# GTPase-activating protein, putative (PF3D7_0904000) in Plasmodium falciparum

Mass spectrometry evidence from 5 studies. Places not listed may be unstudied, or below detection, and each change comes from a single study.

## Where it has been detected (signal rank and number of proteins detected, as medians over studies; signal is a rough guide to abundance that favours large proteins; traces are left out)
  stage V gametocytes | #460 of 2300 (1 study)
  cultured cells | #690 of 3800 (2 studies, 610 to 760)
  asexual blood stage (Plasmodium falciparum with Homo sapiens) | #990 of 5900 (1 study)
  cultured cells (Plasmodium falciparum with Homo sapiens) | #1200 of 2500 (1 study)
  gametocytes | #1900 of 4300 (1 study)